Glycine max LOC100814039 Heat shock 70 kDa protein, mitochondrial

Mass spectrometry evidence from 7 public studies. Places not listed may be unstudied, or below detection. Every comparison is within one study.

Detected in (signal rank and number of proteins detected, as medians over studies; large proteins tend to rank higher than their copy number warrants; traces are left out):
  radicle [rank 92 of 3100 (1 study)]
  root [rank 220 of 5500 (1 study)]
  leaf [rank 500 of 4500 (2 studies, 270 to 720)]
  miso (microbial community with Glycine max) [rank 460 of 1200 (1 study)]
  tofu [rank 550 of 1300 (1 study)]
  seed [rank 1000 of 3500 (1 study)]
  tempeh (microbial community with Glycine max) [rank 600 of 1100 (1 study)]
  alternative protein food [rank 1600 of 4300 (1 study)]